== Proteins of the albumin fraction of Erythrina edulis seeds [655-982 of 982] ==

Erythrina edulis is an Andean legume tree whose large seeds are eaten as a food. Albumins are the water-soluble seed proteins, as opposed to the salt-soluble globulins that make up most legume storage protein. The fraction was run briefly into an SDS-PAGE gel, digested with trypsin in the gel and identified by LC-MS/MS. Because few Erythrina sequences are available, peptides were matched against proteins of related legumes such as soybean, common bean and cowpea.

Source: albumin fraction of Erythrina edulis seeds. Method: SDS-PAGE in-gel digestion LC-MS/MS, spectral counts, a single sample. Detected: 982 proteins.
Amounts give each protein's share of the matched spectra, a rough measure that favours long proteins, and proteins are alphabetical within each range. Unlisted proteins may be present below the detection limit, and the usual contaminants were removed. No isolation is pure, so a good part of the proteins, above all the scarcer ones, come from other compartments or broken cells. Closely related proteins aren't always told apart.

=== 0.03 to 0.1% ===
A0A7G5F3L4 – Peptidyl-prolyl cis-trans isomerase from Clitoria ternatea
ACLA-1 – ATP citrate synthase from Mucuna pruriens
C6SVH1 – 40S ribosomal protein S19 from Glycine max
C6SWN0 – adenine phosphoribosyltransferase from Glycine max
C6SWQ4 – Proteasome subunit beta from Glycine max
C6SWT1 – 40S ribosomal protein S19 from Glycine max
C6SXS9 – glutathione dehydrogenase (ascorbate) from Glycine max
C6T3I7 – Proteasome subunit beta from Glycine max
C6T514 – 40S ribosomal protein S8 from Glycine max
C6T611 – Nitronate monooxygenase domain-containing protein from Glycine max
C6TBA9 – 40S ribosomal protein S8 from Glycine max
C6TBS6 – Proteasome subunit beta from Glycine max
C6TFB8 – glutathione dehydrogenase (ascorbate) from Glycine max
C6TGV7 – ATP citrate synthase from Glycine max
C6THE9 – 40S ribosomal protein S19 from Glycine max
C6TJB9 – Dienelactone hydrolase domain-containing protein from Glycine max
C6TKK6 – Serine-threonine kinase receptor-associated protein from Glycine max
C6TLJ9 – Proteasome subunit beta from Glycine max
C6TNL0 – Aspartate aminotransferase from Glycine max
CCT2 – CCT-beta from Mucuna pruriens
CLPB1 – Chaperone protein ClpB1 from Mucuna pruriens
CR513_12747 – Aspartate aminotransferase from Mucuna pruriens
CR513_43491 – Thioredoxin domain-containing protein from Mucuna pruriens
CR513_46238 – Pro-resilin from Mucuna pruriens
CR513_61622 – Stress up-regulated Nod 19 protein from Mucuna pruriens
CYP24 – Peptidyl-prolyl cis-trans isomerase from Glycine max
D0Y65_002478 – 40S ribosomal protein S15a-1 from Glycine soja
D0Y65_002875 – ATP citrate synthase from Glycine soja
D0Y65_005495 – Proteasome subunit beta from Glycine soja
D0Y65_008127 – Proteasome subunit beta from Glycine soja
D0Y65_008757 – adenine phosphoribosyltransferase from Glycine soja
D0Y65_009598 – 40S ribosomal protein S19-1 from Glycine soja
D0Y65_010237 – Proteasome subunit beta from Glycine soja
D0Y65_010941 – Serine-threonine kinase receptor-associated protein from Glycine soja
D0Y65_011053 – Chaperone protein ClpB1 isoform B from Glycine soja
D0Y65_013184 – phosphoglucomutase (alpha-D-glucose-1,6-bisphosphate-dependent) from Glycine soja
D0Y65_013734 – adenine phosphoribosyltransferase from Glycine soja
D0Y65_014948 – Proteasome subunit beta from Glycine soja
D0Y65_016107 – 26S proteasome non-ATPase regulatory subunit 2 homolog from Glycine soja
D0Y65_019596 – phosphoglucomutase (alpha-D-glucose-1,6-bisphosphate-dependent) from Glycine soja
D0Y65_020007 – Peroxiredoxin from Glycine soja
D0Y65_020809 – protein-synthesizing GTPase from Glycine soja
D0Y65_020875 – Putative nitronate monooxygenase isoform B from Glycine soja
D0Y65_022337 – 40S ribosomal protein S8 from Glycine soja
D0Y65_022704 – T-complex protein 1 subunit zeta from Glycine soja
D0Y65_028178 – D-3-phosphoglycerate dehydrogenase from Glycine soja
D0Y65_028458 – Beta-hexosaminidase from Glycine soja
D0Y65_028503 – Proteasome subunit beta from Glycine soja
D0Y65_030159 – CCT-beta from Glycine soja
D0Y65_030398 – 40S ribosomal protein S19-1 from Glycine soja
D0Y65_033757 – CCT-beta from Glycine soja
D0Y65_034055 – 26S proteasome non-ATPase regulatory subunit 2 homolog from Glycine soja
D0Y65_034568 – phosphoenolpyruvate carboxylase from Glycine soja
D0Y65_034873 – Protein usf from Glycine soja
D0Y65_035237 – phosphoenolpyruvate carboxylase from Glycine soja
D0Y65_035832 – 40S ribosomal protein S19-1 from Glycine soja
D0Y65_035868 – Uncharacterized protein from Glycine soja
D0Y65_037379 – Proteasome subunit beta from Glycine soja
D0Y65_038079 – Cysteine proteinase RD21A isoform A from Glycine soja
D0Y65_038378 – Aspartate aminotransferase from Glycine soja
D0Y65_040501 – 40S ribosomal protein S15a-1 isoform A from Glycine soja
D0Y65_042044 – protein-synthesizing GTPase from Glycine soja
D0Y65_042432 – Starch synthase, chloroplastic/amyloplastic from Glycine soja
D0Y65_045187 – Chaperone protein ClpB1 from Glycine soja
D0Y65_045584 – Serine-threonine kinase receptor-associated protein from Glycine soja
D0Y65_046587 – Aspartate aminotransferase from Glycine soja
D0Y65_047684 – Peptidyl-prolyl cis-trans isomerase from Glycine soja
D0Y65_048141 – glutathione transferase from Glycine soja
D0Y65_048920 – Tropinone reductase-like isoform A from Glycine soja
D0Y65_048966 – Trypsin inhibitor B from Glycine soja
D0Y65_050257 – Pro-resilin from Glycine soja
D0Y65_052396 – Basic 7S globulin 2 from Glycine soja
D0Y65_052448 – Proteasome subunit beta from Glycine soja
D0Y65_053963 – D-3-phosphoglycerate dehydrogenase from Glycine soja
D0Y65_055035 – glutathione dehydrogenase (ascorbate) from Glycine soja
D0Y65_055082 – Proteasome subunit beta from Glycine soja
DEO72_LG10g1294 – phosphoenolpyruvate carboxylase from Vigna unguiculata
DEO72_LG10g1940 – protein-synthesizing GTPase from Vigna unguiculata
DEO72_LG10g2674 – 40S ribosomal protein S8 from Vigna unguiculata
DEO72_LG10g3061 – Kunitz inhibitor ST1-like from Vigna unguiculata
DEO72_LG10g977 – CCT-beta from Vigna unguiculata
DEO72_LG11g47 – Protein phosphatase from Vigna unguiculata
DEO72_LG11g992 – ATP-dependent Clp protease ATP-binding subunit ClpB from Vigna unguiculata
DEO72_LG1g1297 – Proteasome subunit beta from Vigna unguiculata
DEO72_LG1g1869 – 40S ribosomal protein S8 from Vigna unguiculata
DEO72_LG1g2661 – protein-synthesizing GTPase from Vigna unguiculata
DEO72_LG1g270 – 4-hydroxy-4-methyl-2-oxoglutarate aldolase from Vigna unguiculata
DEO72_LG1g711 – dihydroxy-acid dehydratase from Vigna unguiculata
DEO72_LG1g735 – Small subunit ribosomal protein S15Ae from Vigna unguiculata
DEO72_LG2g1023 – Serine-threonine kinase receptor-associated protein from Vigna unguiculata
DEO72_LG2g213 – Small subunit ribosomal protein S15Ae from Vigna unguiculata
DEO72_LG2g566 – Small subunit ribosomal protein S15Ae from Vigna unguiculata
DEO72_LG2g5698 – phosphoglucomutase (alpha-D-glucose-1,6-bisphosphate-dependent) from Vigna unguiculata
DEO72_LG3g2232 – 26S proteasome non-ATPase regulatory subunit 2 homolog from Vigna unguiculata
DEO72_LG3g2332 – CCT-beta from Vigna unguiculata
DEO72_LG3g2599 – CCT-beta from Vigna unguiculata
DEO72_LG5g704 – Uncharacterized protein from Vigna unguiculata
DEO72_LG5g745 – Small subunit ribosomal protein S19e from Vigna unguiculata
DEO72_LG6g238 – Small subunit ribosomal protein S19e from Vigna unguiculata
DEO72_LG7g3128 – proteasome endopeptidase complex from Vigna unguiculata
DEO72_LG8g2998 – 40S ribosomal protein S8 from Vigna unguiculata
DEO72_LG8g502 – Starch synthase, chloroplastic/amyloplastic from Vigna unguiculata
DEO72_LG9g1610 – Large ribosomal subunit protein eL22 from Vigna unguiculata
DEO72_LG9g3071 – E3 SUMO-protein ligase RanBP2 from Vigna unguiculata
DEO72_LG9g3518 – D-3-phosphoglycerate dehydrogenase from Vigna unguiculata
DEO72_LG9g703 – Proteasome subunit beta from Vigna unguiculata
DHAR1 – glutathione dehydrogenase (ascorbate) from Glycine max
DHAR4 – glutathione dehydrogenase (ascorbate) from Glycine max
eh2 – Epoxide hydrolase from Phaseolus vulgaris
GLYMA_02G036300 – ATP citrate synthase from Glycine max
GLYMA_03G244700 – Proteasome subunit beta from Glycine max
GLYMA_04G045000 – adenine phosphoribosyltransferase from Glycine max
GLYMA_04G132900 – 40S ribosomal protein S19 from Glycine max
GLYMA_05G022200 – Clp R domain-containing protein from Glycine max
GLYMA_10G025600 – Peptidase A1 domain-containing protein from Glycine max
GLYMA_13G057500 – 40S ribosomal protein S19 from Glycine max
GLYMA_13G061100 – Uncharacterized protein from Glycine max
GLYMA_14G085800 – Cysteine proteinase from Glycine max
GLYMA_15G102600 – 30S ribosomal protein S8, chloroplastic from Glycine max
GLYMA_17G077500 – Clp R domain-containing protein from Glycine max
GLYMA_18G111300 – glutathione transferase from Glycine max
GLYMA_19G236600 – Peptidase A1 domain-containing protein from Glycine max
GLYMA_19G242200 – Proteasome subunit beta from Glycine max
glysoja_025726 – Peroxiredoxin from Glycine soja
glysoja_032885 – Proteasome subunit beta from Glycine soja
glysoja_036220 – Aspartate aminotransferase from Glycine soja
glysoja_041163 – Cysteine proteinase RD21a from Glycine soja
GmPEPC15 – phosphoenolpyruvate carboxylase from Glycine max
Gmppc2 – phosphoenolpyruvate carboxylase from Glycine max
HKW66_Vig0017310 – phosphoglucomutase (alpha-D-glucose-1,6-bisphosphate-dependent) from Phaseolus angularis
HKW66_Vig0019660 – 40S ribosomal protein from Phaseolus angularis
HKW66_Vig0027150 – Serine-threonine kinase receptor-associated protein from Phaseolus angularis
HKW66_Vig0030640 – Malate synthase from Phaseolus angularis
HKW66_Vig0042650 – Trypsin inhibitor A Kunitz-type trypsin inhibitor A from Phaseolus angularis
HKW66_Vig0064560 – 4-hydroxy-4-methyl-2-oxoglutarate aldolase from Phaseolus angularis
HKW66_Vig0068590 – 40S ribosomal protein from Phaseolus angularis
HKW66_Vig0068790 – dihydroxy-acid dehydratase from Phaseolus angularis
HKW66_Vig0074120 – Proteasome subunit beta from Phaseolus angularis
HKW66_Vig0079020 – 40S ribosomal protein S8 from Phaseolus angularis
HKW66_Vig0082160 – Proteasome subunit beta from Phaseolus angularis
HKW66_Vig0085120 – Chaperone protein from Phaseolus angularis
HKW66_Vig0096400 – adenine phosphoribosyltransferase from Phaseolus angularis
HKW66_Vig0143030 – CCT-beta from Phaseolus angularis
HKW66_Vig0146040 – 26S proteasome non-ATPase regulatory subunit 2 homolog from Phaseolus angularis
HKW66_Vig0146570 – Acetohydroxy-acid reductoisomerase from Phaseolus angularis
HKW66_Vig0151380 – 40S ribosomal protein from Phaseolus angularis
HKW66_Vig0151730 – Uncharacterized protein from Phaseolus angularis
HKW66_Vig0169220 – Starch synthase, chloroplastic/amyloplastic from Phaseolus angularis
HKW66_Vig0196480 – D-3-phosphoglycerate dehydrogenase from Phaseolus angularis
HKW66_Vig0199810 – Proteasome subunit beta from Phaseolus angularis
HKW66_Vig0203330 – 40S ribosomal protein S8 from Phaseolus angularis
HKW66_Vig0207110 – protein-synthesizing GTPase from Phaseolus angularis
HKW66_Vig0207150 – protein-synthesizing GTPase from Phaseolus angularis
HKW66_Vig0219590 – CCT-beta from Phaseolus angularis
HKW66_Vig0224910 – Aspartate aminotransferase from Phaseolus angularis
HKW66_Vig0247980 – Large ribosomal subunit protein eL22 from Phaseolus angularis
HKW66_Vig0253030 – Proteasome subunit beta from Phaseolus angularis
KK1_002097 – Starch synthase, chloroplastic/amyloplastic from Cajanus cajan
KK1_002930 – Heat shock protein 101 family from Cajanus cajan
KK1_004466 – 40S ribosomal protein S15a-1 from Cajanus cajan
KK1_006083 – Proteasome subunit beta from Cajanus cajan
KK1_006853 – Large ribosomal subunit protein eL22 from Cajanus cajan
KK1_007886 – Glycine-rich RNA-binding protein GRP1A from Cajanus cajan
KK1_008042 – Basic secretory protease from Cajanus cajan
KK1_008047 – D-3-phosphoglycerate dehydrogenase from Cajanus cajan
KK1_008769 – Proteasome subunit beta from Cajanus cajan
KK1_014855 – phosphoenolpyruvate carboxylase from Cajanus cajan
KK1_016050 – phosphoglucomutase (alpha-D-glucose-1,6-bisphosphate-dependent) from Cajanus cajan
KK1_022304 – CCT-beta from Cajanus cajan
KK1_022785 – 40S ribosomal protein S19-1 from Cajanus cajan
KK1_022978 – 2-nitropropane dioxygenase from Cajanus cajan
KK1_027070 – Serine-threonine kinase receptor-associated protein from Cajanus cajan
KK1_028604 – Stress up-regulated Nod 19 protein from Cajanus cajan
KK1_029556 – 40S ribosomal protein S8 from Cajanus cajan
KK1_031599 – Aspartate aminotransferase from Cajanus cajan
KK1_033357 – UDP-glucose 4-epimerase from Cajanus cajan
KK1_038518 – 40S ribosomal protein S19-1 from Cajanus cajan
KK1_040948 – 40S ribosomal protein S8 from Cajanus cajan
LOC100305587 – 40S ribosomal protein S19 from Glycine max
LOC100305645 – Putative ribosomal protein S15 from Glycine max
LOC100306108 – Uncharacterized protein from Glycine max
LOC100306158 – Proteasome subunit beta from Glycine max
LOC100499738 – Proteasome subunit beta from Glycine max
LOC100527664 – 40S ribosomal protein S8 from Glycine max
LOC100777078 – 26S proteasome non-ATPase regulatory subunit 2 homolog from Glycine max
LOC100777103 – adenine phosphoribosyltransferase from Glycine max
LOC100778498 – Proteasome subunit beta from Glycine max
LOC100779240 – Proteasome subunit beta from Glycine max
LOC100780166 – phosphoglucomutase (alpha-D-glucose-1,6-bisphosphate-dependent) from Glycine max
LOC100782712 – Serine-threonine kinase receptor-associated protein from Glycine max
LOC100784099 – protein-synthesizing GTPase from Glycine max
LOC100785537 – Nitronate monooxygenase domain-containing protein from Glycine max
LOC100790249 – Dienelactone hydrolase domain-containing protein from Glycine max
LOC100794780 – CCT-beta from Glycine max
LOC100794937 – 40S ribosomal protein S8 from Glycine max
LOC100797805 – CCT-beta from Glycine max
LOC100799779 – 26S proteasome non-ATPase regulatory subunit 2 homolog from Glycine max
LOC100802570 – Uncharacterized protein from Glycine max
LOC100802789 – phosphoglucomutase (alpha-D-glucose-1,6-bisphosphate-dependent) from Glycine max
LOC100803006 – 40S ribosomal protein S8 from Glycine max
LOC100805852 – protein-synthesizing GTPase from Glycine max
LOC100808133 – Proteasome subunit beta from Glycine max
LOC100808771 – D-3-phosphoglycerate dehydrogenase from Glycine max
LOC100809943 – T-complex protein 1 subunit zeta from Glycine max
LOC100811514 – Aspartate aminotransferase from Glycine max
LOC100811946 – T-complex protein 1 subunit zeta from Glycine max
LOC100814818 – Beta-hexosaminidase from Glycine max
LOC100817424 – Starch synthase, chloroplastic/amyloplastic from Glycine max
LOC100818422 – Serine-threonine kinase receptor-associated protein from Glycine max
LOC100819264 – D-3-phosphoglycerate dehydrogenase from Glycine max
LOC100819847 – Pyrophosphate--fructose 6-phosphate 1-phosphotransferase subunit alpha from Glycine max
LOC100820616 – Peroxiredoxin from Glycine max
LOC106752675 – Proteasome subunit beta from Vigna radiata
LOC106753876 – Tropinone reductase from Vigna radiata
LOC106755102 – Trypsin inhibitor A-like from Vigna radiata
LOC106755233 – glutathione transferase from Vigna radiata
LOC106756281 – 26S proteasome non-ATPase regulatory subunit 2 homolog from Vigna radiata
LOC106756547 – CCT-beta from Vigna radiata
LOC106757784 – Chaperone protein ClpB1 from Vigna radiata
LOC106758111 – 40S ribosomal protein S8 from Vigna radiata
LOC106760805 – phosphoenolpyruvate carboxylase from Vigna radiata
LOC106760840 – 40S ribosomal protein S19-1 from Vigna radiata
LOC106762259 – protein-synthesizing GTPase from Vigna radiata
LOC106762467 – adenine phosphoribosyltransferase from Vigna radiata
LOC106763468 – 40S ribosomal protein S19-1 from Vigna radiata
LOC106763821 – Proteasome subunit beta from Vigna radiata
LOC106764754 – Aspartate aminotransferase from Vigna radiata
LOC106766317 – Malate synthase from Vigna radiata
LOC106766802 – phosphoglucomutase (alpha-D-glucose-1,6-bisphosphate-dependent) from Vigna radiata
LOC106769145 – Serine-threonine kinase receptor-associated protein from Vigna radiata
LOC106771030 – Large ribosomal subunit protein eL22 from Vigna radiata
LOC106771032 – Proteasome subunit beta from Vigna radiata
LOC106772582 – D-3-phosphoglycerate dehydrogenase from Vigna radiata
LOC106772696 – Ran-binding protein 1 homolog b from Vigna radiata
LOC106772950 – 40S ribosomal protein S8 from Vigna radiata
LOC106774497 – 40S ribosomal protein S8 from Vigna radiata
LOC106775742 – Proteasome subunit beta from Vigna radiata
LOC106775839 – 4-hydroxy-4-methyl-2-oxoglutarate aldolase from Vigna radiata
LOC106778603 – CCT-beta from Vigna radiata
LOC106780638 – Acetohydroxy-acid reductoisomerase from Vigna radiata
LOC111240494 – Tropinone reductase-like isoform X1 from Vigna radiata
LOC547792 – Aspartate aminotransferase from Glycine max
LR48_Vigan02g240600 – D-3-phosphoglycerate dehydrogenase from Phaseolus angularis
LR48_Vigan04g243100 – adenine phosphoribosyltransferase from Phaseolus angularis
LR48_Vigan05g021500 – protein-synthesizing GTPase from Phaseolus angularis
LR48_Vigan05g088900 – 40S ribosomal protein S19 from Phaseolus angularis
LR48_Vigan05g139100 – CCT-beta from Phaseolus angularis
LR48_Vigan07g243200 – Aspartate aminotransferase from Phaseolus angularis
LR48_Vigan08g094500 – Acetohydroxy-acid reductoisomerase from Phaseolus angularis
LR48_Vigan09g006500 – protein-synthesizing GTPase from Phaseolus angularis
LR48_Vigan09g159700 – Proteasome subunit beta from Phaseolus angularis
LR48_Vigan09g254700 – 4-hydroxy-4-methyl-2-oxoglutarate aldolase from Phaseolus angularis
LR48_Vigan10g029800 – Large ribosomal subunit protein eL22 from Phaseolus angularis
PBB2 – proteasome endopeptidase complex from Mucuna pruriens
PBD1 – Proteasome subunit beta from Mucuna pruriens
PFP-ALPHA – Pyrophosphate--fructose 6-phosphate 1-phosphotransferase subunit alpha from Cajanus cajan
PFP-ALPHA – Pyrophosphate--fructose 6-phosphate 1-phosphotransferase subunit alpha from Mucuna pruriens
PFP-ALPHA – Pyrophosphate--fructose 6-phosphate 1-phosphotransferase subunit alpha from Glycine soja
PGDH1 – D-3-phosphoglycerate dehydrogenase from Mucuna pruriens
PGM1 – phosphoglucomutase (alpha-D-glucose-1,6-bisphosphate-dependent) from Mucuna pruriens
PHAVU_001G030300g – Proteasome subunit beta from Phaseolus vulgaris
PHAVU_002G048000g – Uncharacterized protein from Phaseolus vulgaris
PHAVU_002G318400g – phosphoglucomutase (alpha-D-glucose-1,6-bisphosphate-dependent) from Phaseolus vulgaris
PHAVU_003G095800g – 30S ribosomal protein S8, chloroplastic from Phaseolus vulgaris
PHAVU_003G132300g – 30S ribosomal protein S8, chloroplastic from Phaseolus vulgaris
PHAVU_003G160500g – Serine-threonine kinase receptor-associated protein from Phaseolus vulgaris
PHAVU_003G209100g – Malate synthase from Phaseolus vulgaris
PHAVU_004G031300g – Uncharacterized protein from Phaseolus vulgaris
PHAVU_004G034800g – Uncharacterized protein from Phaseolus vulgaris
PHAVU_004G0441001g – Clp R domain-containing protein from Phaseolus vulgaris
PHAVU_004G141500g – eRF1 domain-containing protein from Phaseolus vulgaris
PHAVU_005G018600g – 40S ribosomal protein S19 from Phaseolus vulgaris
PHAVU_005G057300g – protein-synthesizing GTPase from Phaseolus vulgaris
PHAVU_005G066400g – phosphoenolpyruvate carboxylase from Phaseolus vulgaris
PHAVU_005G089100g – 40S ribosomal protein S8 from Phaseolus vulgaris
PHAVU_006G008700g – 40S ribosomal protein S19 from Phaseolus vulgaris
PHAVU_006G051300g – 40S ribosomal protein S8 from Phaseolus vulgaris
PHAVU_006G088400g – AB hydrolase-1 domain-containing protein from Phaseolus vulgaris
PHAVU_006G099000g – Proteasome subunit beta from Phaseolus vulgaris
PHAVU_006G155200g – Uncharacterized protein from Phaseolus vulgaris
PHAVU_006G196200g – 4-hydroxy-4-methyl-2-oxoglutarate aldolase from Phaseolus vulgaris
PHAVU_007G004300g – Proteasome subunit beta from Phaseolus vulgaris
PHAVU_007G040600g – D-3-phosphoglycerate dehydrogenase from Phaseolus vulgaris
PHAVU_008G277700g – Proteasome subunit beta from Phaseolus vulgaris
PHAVU_008G288800g – FAS1 domain-containing protein from Phaseolus vulgaris
PHAVU_009G167300g – Proteasome subunit beta from Phaseolus vulgaris
PHAVU_010G024600g – 40S ribosomal protein S8 from Phaseolus vulgaris
PHAVU_010G119300g – Starch synthase, chloroplastic/amyloplastic from Phaseolus vulgaris
PHAVU_011G092200g – CCT-beta from Phaseolus vulgaris
PHAVU_011G124300g – 26S proteasome non-ATPase regulatory subunit 2 homolog from Phaseolus vulgaris
PHAVU_011G160200g – phosphoenolpyruvate carboxylase from Phaseolus vulgaris
PHAVU_011G213400g – Proteasome subunit beta from Phaseolus vulgaris
pvgbss1b – Starch synthase, chloroplastic/amyloplastic from Phaseolus vulgaris
Q42794 – Aspartate aminotransferase from Glycine max
Q8HQQ0 – Aspartate aminotransferase from Phaseolus vulgaris
Q8RVH5 – Basic 7S globulin 2 from Glycine max
RPS15AA – 40S ribosomal protein S15a-1 from Mucuna pruriens
RPS19A – 40S ribosomal protein S19-1 from Mucuna pruriens
RPS8 – 40S ribosomal protein S8 from Mucuna pruriens
T2DMW0 – 40S ribosomal protein S8 from Phaseolus vulgaris
Vigan.01G019600 – phosphoglucomutase (alpha-D-glucose-1,6-bisphosphate-dependent) from Vigna angularis
Vigan.01G393200 – Malate synthase from Vigna angularis
Vigan.01G439900 – Serine-threonine kinase receptor-associated protein from Vigna angularis
Vigan.01G532300 – 30S ribosomal protein S8, chloroplastic from Vigna angularis
Vigan.02G051900 – adenine phosphoribosyltransferase from Vigna angularis
Vigan.02G222800 – Proteasome subunit beta from Vigna angularis
Vigan.02G262000 – Clp R domain-containing protein from Vigna angularis
Vigan.03G020000 – Proteasome subunit beta from Vigna angularis
Vigan.03G238200 – Aspartate aminotransferase from Vigna angularis
Vigan.04G194400 – Uncharacterized protein from Vigna angularis
Vigan.05G030200 – 4-hydroxy-4-methyl-2-oxoglutarate aldolase from Vigna angularis
Vigan.05G076900 – 30S ribosomal protein S8, chloroplastic from Vigna angularis
Vigan.05G079200 – dihydroxy-acid dehydratase from Vigna angularis
Vigan.05G142000 – Proteasome subunit beta from Vigna angularis
Vigan.05G268500 – protein-synthesizing GTPase from Vigna angularis
Vigan.06G119100 – Acetohydroxy-acid reductoisomerase from Vigna angularis
Vigan.06G126400 – 26S proteasome non-ATPase regulatory subunit 2 homolog from Vigna angularis
Vigan.06G168500 – CCT-beta from Vigna angularis
Vigan.07G105600 – CCT-beta from Vigna angularis
Vigan.07G156100 – 40S ribosomal protein S19 from Vigna angularis
Vigan.07G220100 – protein-synthesizing GTPase from Vigna angularis
Vigan.07G220500 – protein-synthesizing GTPase from Vigna angularis
Vigan.08G005700 – Proteasome subunit beta from Vigna angularis
Vigan.08G045900 – D-3-phosphoglycerate dehydrogenase from Vigna angularis
Vigan.08G250700 – Large ribosomal subunit protein eL22 from Vigna angularis
Vigan.09G039200 – 40S ribosomal protein S8 from Vigna angularis
Vigan.09G180100 – Starch synthase, chloroplastic/amyloplastic from Vigna angularis
Vigan.11G054600 – 40S ribosomal protein S19 from Vigna angularis